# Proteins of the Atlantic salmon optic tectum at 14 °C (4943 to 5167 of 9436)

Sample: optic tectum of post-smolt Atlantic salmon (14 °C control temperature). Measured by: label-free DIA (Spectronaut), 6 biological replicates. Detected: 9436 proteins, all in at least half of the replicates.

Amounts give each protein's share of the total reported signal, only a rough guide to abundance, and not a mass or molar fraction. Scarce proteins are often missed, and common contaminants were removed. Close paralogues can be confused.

4943. LOC106577160 Sodium/calcium exchanger 1-like isoform X1 [A0A1S3N558] — 14 ppm
4944. LOC106569926 Leucine-rich repeat-containing protein 16A-like isoform X1 [A0A1S3M284] — 14 ppm
4945. LOC106590032 N-chimaerin-like isoform X1 [A0A1S3Q7S1] — 14 ppm
4946. LOC106594182 Protocadherin beta-16-like [A0A1S3QLS6] — 14 ppm
4947. LOC106584131 GTP-binding protein REM 2-like isoform X1 [A0A1S3PAB2] — 14 ppm
4948. RUXF Sm protein F [B5XEP8] — 14 ppm
4949. LOC106589086 Cytosolic 5'-nucleotidase 1A-like [A0A1S3Q2X0] — 14 ppm
4950. LOC106577857 RNA-binding protein 4-like isoform X1 [A0A1S3N8J5] — 14 ppm
4951. LOC106572786 Disco-interacting protein 2 homolog B-A-like isoform X1 [A0A1S3MHR6] — 14 ppm
4952. ndufaf5 NADH dehydrogenase [ubiquinone] 1 alpha subcomplex assembly factor 5 [A0A1S3PL87] — 14 ppm
4953. LOC106593517 Cytosolic Fe-S cluster assembly factor LOC106593517 [A0A1S3QJW5] — 14 ppm
4954. LOC106591053 Microfibril-associated glycoprotein 4-like isoform X1 [A0A1S3QCJ5] — 14 ppm
4955. LOC106586704 Protein jagunal homolog 1-A-like isoform X1 [A0A1S3PPW8] — 14 ppm
4956. trappc9 Trafficking protein particle complex subunit 9 isoform X1 [A0A1S3PZZ7] — 14 ppm
4957. LOC106583956 Gamma-glutamyltransferase YwrD [A0A1S3P961] — 14 ppm
4958. LOC106574335 Amyloid-beta A4 protein [A0A1S3MR20] — 14 ppm
4959. LOC106589570 TOM1-like protein 2 isoform X1 [A0A1S3Q5I0] — 14 ppm
4960. LOC106596215 DNA-directed RNA polymerase subunit [A0A1S3RA75] — 14 ppm
4961. LOC106573307 Early endosome antigen 1-like isoform X1 [A0A1S3MKK5] — 14 ppm
4962. chmp1a Charged multivesicular body protein 1a [A0A1S3KMF4] — 14 ppm
4963. LOC106572864 Synaptophysin-like protein 2 [A0A1S3MI62] — 13 ppm
4964. oxr1 Oxidation resistance protein 1 isoform X1 [A0A1S3NFX2] — 13 ppm
4965. lrch1 Leucine-rich repeat and calponin homology domain-containing protein 1 isoform X1 [A0A1S3PNS9] — 13 ppm
4966. LOC106576190 Splicing factor 45 [A0A1S3MZI7] — 13 ppm
4967. LOC106608270 Vacuolar protein sorting-associated protein 18 homolog [A0A1S3SB87] — 13 ppm
4968. rftn2 Raftlin-2 [A0A1S3PN01] — 13 ppm
4969. LOC106584716 Ubiquitin-conjugating enzyme E2 Q2-like isoform X1 [A0A1S3PDG3] — 13 ppm
4970. LOC106560773 Sorting nexin-1-like isoform X1 [A0A1S3KLJ8] — 13 ppm
4971. rig 40S ribosomal protein S15 [Q9YGQ0] — 13 ppm
4972. LOC106579996 peptidylprolyl isomerase [A0A1S3NLB4] — 13 ppm
4973. rasgrp2 RAS guanyl-releasing protein 2 [A0A1S3N7T1] — 13 ppm
4974. LOC106605311 Lamin-A-like [A0A1S3RVF7] — 13 ppm
4975. LOC106569442 Zinc-binding protein A33-like [A0A1S3LZC9] — 13 ppm
4976. rig-I RNA helicase [C7C1L7] — 13 ppm
4977. LOC106590683 Uncharacterized protein LOC106590683 [A0A1S3QBJ9] — 13 ppm
4978. LOC106560984 SRSF protein kinase 2-like isoform X2 [A0A1S3KMX8] — 13 ppm
4979. herc2 HECT-type E3 ubiquitin transferase [A0A1S3T3A8] — 13 ppm
4980. PPIE Peptidyl-prolyl cis-trans isomerase E [B5XDR0] — 13 ppm
4981. COMD2 COMM domain-containing protein 2 [B5X417] — 13 ppm
4982. LOC106603506 Nesprin-1-like isoform X1 [A0A1S3RKF5] — 13 ppm
4983. LOC106576929 Voltage-dependent calcium channel gamma-4 subunit-like [A0A1S3N4H1] — 13 ppm
4984. LOC106579853 Bridging integrator 3-like [A0A1S3NK84] — 13 ppm
4985. LOC106610228 Casein kinase I isoform delta-B isoform X1 [A0A1S3SKR0] — 13 ppm
4986. LOC106582242 Interferon-induced guanylate-binding protein 1-like [A0A1S3NYX7] — 13 ppm
4987. LOC106582020 Abscission/NoCut checkpoint regulator-like isoform X1 [A0A1S3NY47] — 13 ppm
4988. lpgat1 Acyl-CoA:lysophosphatidylglycerol acyltransferase 1 [A0A1S3M8A4] — 13 ppm
4989. LOC106603343 Ras-related protein Rab-4 [A0A1S3RJC8] — 13 ppm
4990. LOC100286407 Alkaline phosphatase [A0A1S3LDI5] — 13 ppm
4991. sema4d Semaphorin-4D isoform X1 [A0A1S3LTS4] — 13 ppm
4992. LOC106568426 Long-chain fatty acid transport protein 4-like [A0A1S3LTA9] — 13 ppm
4993. wbscr16 Williams-Beuren syndrome chromosomal region 16 protein isoform X1 [A0A1S3RLJ3] — 13 ppm
4994. PSD7 26S proteasome non-ATPase regulatory subunit 7 [B9EMK0] — 13 ppm
4995. eno4 Enolase 4 [A0A1S3S1S7] — 13 ppm
4996. LOC106584155 Volume-regulated anion channel subunit LRRC8D-like isoform X1 [A0A1S3PAB8] — 13 ppm
4997. LOC106580621 UPF0600 protein C5orf51 homolog [A0A1S3NPJ4] — 13 ppm
4998. DOPD D-dopachrome decarboxylase [B5XDB2] — 13 ppm
4999. LOC106598992 CREB-regulated transcription coactivator 1-like isoform X1 [A0A1S3QZG6] — 13 ppm
5000. znf280d Zinc finger protein 280D isoform X1 [A0A1S3KUT7] — 13 ppm
5001. pcdh9 Protocadherin-9 [A0A1S3MTU7] — 13 ppm
5002. LOC106611308 Sorting nexin-9-like [A0A1S3SR64] — 13 ppm
5003. TM9S2 Transmembrane 9 superfamily member [B5X419] — 13 ppm
5004. LOC106592186 Protein unc-13 homolog C-like [A0A1S3QG44] — 13 ppm
5005. LOC106608236 SNW domain-containing protein 1 [A0A1S3SB33] — 13 ppm
5006. LOC106563451 Signal-induced proliferation-associated protein 1-like isoform X1 [A0A1S3L0P1] — 13 ppm
5007. LOC106562448 talin-2-like [A0A1S3KW24] — 13 ppm
5008. LOC106565335 Calcium/calmodulin-dependent protein kinase type 1-like [A0A1S3LAE5] — 13 ppm
5009. LOC106611851 Protocadherin gamma-C5-like isoform X1 [A0A1S3SUB2] — 13 ppm
5010. LOC106561602 BLOC-1-related complex subunit 5 [A0A1S3KR70] — 13 ppm
5011. LOC106604230 Septin [A0A1S3RPI1] — 13 ppm
5012. madd MAP kinase-activating death domain protein [A0A1S3PS83] — 13 ppm
5013. gpaa1 Glycosylphosphatidylinositol anchor attachment 1 protein [A0A1S3LXQ4] — 13 ppm
5014. LOC106573822 Zinc finger RNA-binding protein-like isoform X1 [A0A1S3MNI3] — 13 ppm
5015. c2cd2l C2 domain-containing protein 2-like isoform X1 [A0A1S3RHD6] — 13 ppm
5016. LOC106574324 ATP-binding cassette sub-family B member 6 [A0A1S3MS74] — 13 ppm
5017. npm Nucleophosmin [A0A1S3KZD4] — 13 ppm
5018. LOC106586424 Translin [A0A1S3PND5] — 13 ppm
5019. LOC106580127 Disabled homolog 2-interacting protein-like isoform X1 [A0A1S3NM42] — 13 ppm
5020. LOC106578301 Liprin-alpha-3-like isoform X1 [A0A1S3NAH5] — 13 ppm
5021. PPOX Protoporphyrinogen oxidase [C0HBP2] — 13 ppm
5022. LOC106595310 Isocitrate dehydrogenase [A0A1S3QQ24] — 13 ppm
5023. sf3a1 Splicing factor 3A subunit 1 isoform X3 [B5X263] — 13 ppm
5024. lgals8 Galectin [A0A1S3S764] — 13 ppm
5025. eif3m Eukaryotic translation initiation factor 3 subunit M [B5DGK2] — 13 ppm
5026. MBD3 Methyl-CpG-binding domain protein 3 [B5X1J3] — 13 ppm
5027. LOC106562521 Serine/arginine repetitive matrix protein 2-like [A0A1S3KW65] — 13 ppm
5028. RU2B U2 small nuclear ribonucleoprotein B [B9ELD1] — 13 ppm
5029. LOC106604691 N-alpha-acetyltransferase 15, NatA auxiliary subunit-like isoform X1 [A0A1S3RS40] — 13 ppm
5030. LOC106574251 Cytochrome P450 20A1-like [A0A1S3MQV0] — 13 ppm
5031. DCJ11 DnaJ homolog subfamily C member 11 [B5X2J5] — 13 ppm
5032. LOC106594734 FYVE, RhoGEF and PH domain-containing protein 1-like [A0A1S3QNG0] — 13 ppm
5033. LOC106612082 N-terminal kinase-like protein isoform X1 [A0A1S3SVM3] — 13 ppm
5034. LOC106604139 Matrin-3-like [A0A1S3RQB1] — 13 ppm
5035. LOC106593434 Forkhead box protein K1-like [A0A1S3QKF4] — 13 ppm
5036. arcn1 Coatomer subunit delta [A0A1S3SXR5] — 13 ppm
5037. LOC106600228 GTP-binding protein REM 2-like [A0A1S3R3T4] — 13 ppm
5038. LOC106589959 Calpain-2 catalytic subunit-like [A0A1S3Q7N2] — 13 ppm
5039. pepe Alpha-aspartyl dipeptidase isoform X1 [A0A1S3PSC8] — 13 ppm
5040. LOC106563325 Intracellular hyaluronan-binding protein 4-like isoform X1 [A0A1S3L015] — 13 ppm
5041. LOC106581700 Inactive dipeptidyl peptidase 10-like isoform X1 [A0A1S3NVH9] — 13 ppm
5042. LOC106592296 Latrophilin-3-like [A0A1S3QGH5] — 13 ppm
5043. LOC106574562 Sodium channel protein [A0A1S3MS92] — 13 ppm
5044. LOC106565185 5'-AMP-activated protein kinase subunit beta-1-like isoform X1 [A0A1S3L968] — 13 ppm
5045. HN1L HN1-like protein [B5XH75] — 13 ppm
5046. LOC106588899 Uncharacterized protein si:ch211-13c6.2 isoform X1 [A0A1S3Q3D4] — 13 ppm
5047. LOC106611405 DnaJ homolog subfamily C member 27-like [A0A1S3SRT9] — 13 ppm
5048. LOC106572892 Emerin-like [A0A1S3MJ93] — 13 ppm
5049. LOC106578615 Receptor-type tyrosine-protein phosphatase N2-like isoform X1 [A0A1S3NC93] — 13 ppm
5050. mfap1 Microfibrillar-associated protein 1 [A0A1S3KXM5] — 13 ppm
5051. LOC100380750 3-phosphoinositide-dependent protein kinase 1 [A0A1S3NG25] — 13 ppm
5052. LOC106574016 Acyl-coenzyme A thioesterase 11-like isoform X1 [A0A1S3MPH8] — 13 ppm
5053. dlgap4 Disks large-associated protein 4 isoform X1 [A0A1S3MG67] — 13 ppm
5054. mrpl19 39S ribosomal protein L19, mitochondrial [A0A1S3M859] — 13 ppm
5055. LOC106587560 La-related protein 6-like [A0A1S3PV22] — 13 ppm
5056. nars2 asparagine--tRNA ligase [A0A1S3NUU7] — 13 ppm
5057. DNJB1 DnaJ homolog subfamily B member 1 [B5X276] — 13 ppm
5058. dkga 2,5-diketo-D-gluconic acid reductase A isoform X1 [A0A1S3LHK7] — 13 ppm
5059. LOC106566890 Plexin-A1-like isoform X1 [A0A1S3LJ98] — 13 ppm
5060. VP26A Vacuolar protein sorting-associated protein 26A [B5X0V6] — 13 ppm
5061. LOC106574399 Anion exchange protein [A0A1S3MR74] — 13 ppm
5062. LOC106573431 WAS protein family homolog 1-like [A0A1S3MMA6] — 13 ppm
5063. LOC106562100 Ubiquitin carboxyl-terminal hydrolase 47 [A0A1S3KU78] — 13 ppm
5064. LOC106570265 Ras-related protein Rab-39B-like [A0A1S3M3S3] — 13 ppm
5065. arhgap5 Rho GTPase-activating protein 5 [A0A1S3RBT0] — 13 ppm
5066. LOC106586460 SEC14 domain and spectrin repeat-containing protein 1-like isoform X1 [A0A1S3PNP5] — 13 ppm
5067. LOC106613113 28S ribosomal protein S22, mitochondrial-like [A0A1S3T1Q4] — 13 ppm
5068. CPSF3 Cleavage and polyadenylation specificity factor subunit 3 [B5X1A0] — 13 ppm
5069. LOC106609766 ATP synthase mitochondrial F1 complex assembly factor 2-like isoform X1 [A0A1S3SIS9] — 13 ppm
5070. LOC106583342 LETM1 domain-containing protein 1-like isoform X1 [A0A1S3P5L4] — 13 ppm
5071. LOC106572233 Solute carrier family 2, facilitated glucose transporter member 1-like isoform X1 [A0A1S3MF67] — 13 ppm
5072. LOC106608937 Chromatin complexes subunit BAP18-like isoform X1 [A0A1S3SE80] — 13 ppm
5073. LOC106586440 GDP-fucose protein O-fucosyltransferase 2 [A0A1S3PPJ7] — 13 ppm
5074. APOA4 Apolipoprotein A-IV [B5X8U6] — 13 ppm
5075. LOC106576382 [tau protein] kinase [A0A1S3N0J0] — 13 ppm
5076. RO32 Heterogeneous nuclear ribonucleoprotein A3 homolog 2 [B5XBH7] — 13 ppm
5077. COMD5 COMM domain-containing protein 5 [B5X6J0] — 13 ppm
5078. LOC106575631 Peripheral plasma membrane protein CASK-like [A0A1S3MY99] — 13 ppm
5079. LOC106576236 Myotubularin-related protein 5-like isoform X1 [A0A1S3N0C4] — 13 ppm
5080. LOC106609814 Thyrotropin-releasing hormone-degrading ectoenzyme-like [A0A1S3SIZ2] — 13 ppm
5081. LOC106599130 Lipid phosphate phosphatase-related protein type 4-like isoform X1 [A0A1S3R008] — 13 ppm
5082. RM27 39S ribosomal protein L27, mitochondrial-like [B5X9T1] — 13 ppm
5083. Cdk5rap3 CDK5 regulatory subunit associated protein 3 [B3TDD3] — 13 ppm
5084. LOC106603832 Solute carrier family 22 member 5-like isoform X1 [A0A1S3RP55] — 13 ppm
5085. LOC106606079 Protein 4.1-like [A0A1S3S0J6] — 13 ppm
5086. LOC106564209 Dynamin-1-like [A0A1S3L478] — 13 ppm
5087. LOC106560654 14 kDa phosphohistidine phosphatase [A0A1S3KKS6] — 13 ppm
5088. LOC106562413 Talin-2-like [A0A1S3KVT5] — 13 ppm
5089. LOC106571319 Laminin subunit alpha-4-like isoform X1 [A0A1S3M9N4] — 13 ppm
5090. LOC106576123 Pleckstrin homology domain-containing family A member 5-like isoform X1 [A0A1S3SFP0] — 13 ppm
5091. nhlrc2 NHL repeat-containing protein 2 [A0A1S3NBR5] — 13 ppm
5092. LOC106612565 39S ribosomal protein L44, mitochondrial-like [A0A1S3SY95] — 13 ppm
5093. ubl4aa Ubiquitin-like protein 4A-A [B5XFI8] — 13 ppm
5094. LOC106566343 Host cell factor 1-like isoform X1 [A0A1S3LFM2] — 13 ppm
5095. LOC106574282 CCR4-NOT transcription complex subunit 9 [A0A1S3MQT4] — 13 ppm
5096. VPS28 Vacuolar protein sorting-associated protein 28 homolog [B9EPU7] — 13 ppm
5097. LOC106564536 RNA-binding protein Luc7-like 2 [A0A1S3L589] — 13 ppm
5098. LOC106597167 Transferrin receptor protein 1 [A0A1S3QWQ7] — 13 ppm
5099. LOC106579644 Serine/threonine-protein phosphatase 4 regulatory subunit 1-like isoform X1 [A0A1S3NJ56] — 13 ppm
5100. kif1b Kinesin-like protein KIF1B isoform X1 [A0A1S3MDX1] — 13 ppm
5101. hook3 Protein Hook homolog 3 [A0A1S3MFK8] — 13 ppm
5102. LOC106571506 Protein phosphatase 1A-like [A0A1S3MB03] — 13 ppm
5103. LOC106563406 Protein FAM98B-like isoform X2 [A0A1S3L0E7] — 13 ppm
5104. LOC106577844 Phosphatidylinositol 3-kinase catalytic subunit type 3 [A0A1S3N9E1] — 13 ppm
5105. eif6 Eukaryotic translation initiation factor 6 [A0A1S3P1G5] — 13 ppm
5106. LOC106576053 Aldose reductase-like isoform X1 [A0A1S3MYQ1] — 13 ppm
5107. LOC106606423 Cytohesin-1-like [A0A1S3S0V9] — 13 ppm
5108. LOC106560824 Enhancer of mRNA-decapping protein 4 [A0A1S3KMS4] — 13 ppm
5109. DUS23 Dual specificity protein phosphatase 23 [B5XEV4] — 13 ppm
5110. ABHD6 Abhydrolase domain-containing protein 6 [B5X3T9] — 13 ppm
5111. LOC106583626 Casein kinase II subunit alpha-like [A0A1S3P7C5] — 13 ppm
5112. LOC106600438 Cyclin-dependent kinase-like 5 isoform X1 [A0A1S3R4I1] — 13 ppm
5113. LOC106604502 Protocadherin-1-like isoform X1 [A0A1S3RQX2] — 13 ppm
5114. chp1 Calcineurin B homologous protein 1 isoform X1 [A0A1S3SR47] — 13 ppm
5115. dab2 Disabled homolog 2 isoform X1 [B5X191] — 13 ppm
5116. LOC106589783 KH domain-containing, RNA-binding, signal transduction-associated protein 2-like isoform X1 [A0A1S3Q6I2] — 13 ppm
5117. CBLN1 Cerebellin-1 [B5X3T1] — 13 ppm
5118. LOC106560577 Occludin [A0A1S3KL48] — 13 ppm
5119. LOC106610951 Neuroblast differentiation-associated protein AHNAK-like isoform X1 [A0A1S3SP64] — 13 ppm
5120. LOC106567217 Nucleolar protein 4-like [A0A1S3LL66] — 13 ppm
5121. LOC106574540 Vang-like protein [A0A1S3MS05] — 13 ppm
5122. LOC106590586 Uncharacterized protein LOC106590586 [A0A1S3QCN4] — 13 ppm
5123. LOC106608960 Dynactin subunit 1 [A0A1S3SEB9] — 13 ppm
5124. LOC106603156 Protein phosphatase 1 regulatory subunit 14B-like [A0A1S3RI20] — 13 ppm
5125. LOC106607513 Sterile alpha motif domain-containing protein 14-like isoform X1 [A0A1S3S6P3] — 13 ppm
5126. ELOC Elongin-C [B9EN56] — 13 ppm
5127. LOC106573038 cAMP-dependent protein kinase type II-beta regulatory subunit-like isoform X1 [A0A1S3MJ69] — 13 ppm
5128. SPT4H Transcription elongation factor SPT4 [B5XBK5] — 13 ppm
5129. LOC106590368 Clavesin-1-like [A0A1S3QA31] — 13 ppm
5130. calub Calumenin-B [B5X4E0] — 13 ppm
5131. cars2 cysteine--tRNA ligase [A0A1S3MUH0] — 13 ppm
5132. LOC106561556 Testin [A0A1S3KS32] — 13 ppm
5133. LOC106578914 Protein quaking-A-like isoform X1 [A0A1S3NE03] — 13 ppm
5134. LOC106601145 BAI1-associated protein 3-like [A0A1S3R9P4] — 13 ppm
5135. LOC106604253 UDP-N-acetylglucosamine--peptide N-acetylglucosaminyltransferase 110 kDa subunit [A0A1S3RPL0] — 13 ppm
5136. RRFM Ribosome-recycling factor, mitochondrial [B5XEQ2] — 13 ppm
5137. LOC106576295 Methionine aminopeptidase 2 [A0A1S3N1H2] — 13 ppm
5138. lace1 Lactation elevated protein 1 [A0A1S3S9G1] — 13 ppm
5139. galm Aldose 1-epimerase [A0A1S3SAW8] — 13 ppm
5140. LOC106604716 EGF-containing fibulin-like extracellular matrix protein 2 isoform X1 [A0A1S3RS49] — 13 ppm
5141. LOC106562412 Membrane-associated phosphatidylinositol transfer protein 2-like isoform X1 [A0A1S3KVP8] — 13 ppm
5142. LOC106604547 BTB/POZ domain-containing protein KCTD8-like [A0A1S3RR14] — 13 ppm
5143. LOC106600486 Leucine-rich repeat and immunoglobulin-like domain-containing nogo receptor-interacting protein 2 [A0A1S3R5C9] — 13 ppm
5144. SPCS3 Signal peptidase complex subunit 3 [B5X6E9] — 13 ppm
5145. LOC106576244 mitogen-activated protein kinase [A0A1S3N033] — 13 ppm
5146. LOC106593359 Leucine-rich repeat-containing protein 4C-like [A0A1S3QJG4] — 13 ppm
5147. LOC106599719 Desmoplakin-like [A0A1S3R2A4] — 13 ppm
5148. LOC106613854 Oxysterol-binding protein [A0A1S3T5Z9] — 13 ppm
5149. LOC106600503 Protein kinase C [A0A1S3R5G3] — 13 ppm
5150. cisd2a CDGSH iron-sulfur domain-containing protein 2A [B9EPI1] — 13 ppm
5151. LOC106612815 Ras-related protein Rab-23-like [A0A1S3SZS6] — 13 ppm
5152. LOC106577853 Rho guanine nucleotide exchange factor 11-like isoform X1 [A0A1S3N9G0] — 13 ppm
5153. cpne3 Copine-3 isoform X1 [A0A1S3NBR9] — 13 ppm
5154. LOC106566293 DnaJ homolog subfamily C member 5-like [A0A1S3LFD1] — 13 ppm
5155. LOC106590365 Xaa-Pro aminopeptidase 1-like [A0A1S3QA83] — 13 ppm
5156. LOC106566447 Syntaphilin-like [A0A1S3LHF7] — 13 ppm
5157. LOC106572358 Regulation of nuclear pre-mRNA domain-containing protein 1B-like [A0A1S3MFP5] — 13 ppm
5158. LOC106560285 Nucleoprotein TPR [A0A1S3KIE3] — 13 ppm
5159. LOC106612633 Transgelin [A0A1S3SYN1] — 13 ppm
5160. LOC106573141 Eukaryotic translation initiation factor 4 gamma 2-like [A0A1S3MKG4] — 13 ppm
5161. LOC106577390 Phospholysine phosphohistidine inorganic pyrophosphate phosphatase-like isoform X1 [A0A1S3N6Z5] — 13 ppm
5162. LOC106612961 2-hydroxyacyl-CoA lyase 2 [A0A1S3T0P6] — 13 ppm
5163. LOC106586456 Titin-like isoform X1 [A0A1S3PNI2] — 13 ppm
5164. LOC106585808 Metallo-beta-lactamase domain-containing protein 2-like [A0A1S3PJU3] — 13 ppm
5165. LOC106563605 Matrin-3-like [A0A1S3L2L4] — 13 ppm
5166. LOC106566882 Gamma-aminobutyric acid receptor subunit delta-like isoform X1 [A0A1S3LIU7] — 13 ppm
5167. LOC106569798 Netrin-G2-like [A0A1S3M122] — 13 ppm